## SPCC1450.15 (PIGF/3-ketodihydrosphingosine reductase fusion protein), Schizosaccharomyces pombe [Q9Y7P2]

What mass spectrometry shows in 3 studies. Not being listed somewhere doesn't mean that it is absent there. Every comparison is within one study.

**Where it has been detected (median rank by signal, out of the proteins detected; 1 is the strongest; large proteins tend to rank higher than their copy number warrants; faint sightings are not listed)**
cultured cells — #1400 of 3000 (2 studies, 1400 to 1500)

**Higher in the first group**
thiamine (4 h, slp1 repression) vs 0 h — fission yeast p41-nmt1:slp1 cells grown in EMM — 1.6x (n=4)
thiamine (5 h, slp1 repression) vs 0 h — fission yeast p41-nmt1:slp1 cells grown in EMM — 1.6x (n=4)
thiamine (6 h, slp1 repression) vs 0 h — fission yeast p41-nmt1:slp1 cells grown in EMM — 1.8x (n=4)
phosphate starvation for 12 h vs phosphate-replete medium — culture medium of Schizosaccharomyces pombe cells grown in defined synthetic medium for 12 h — 2x (n=3)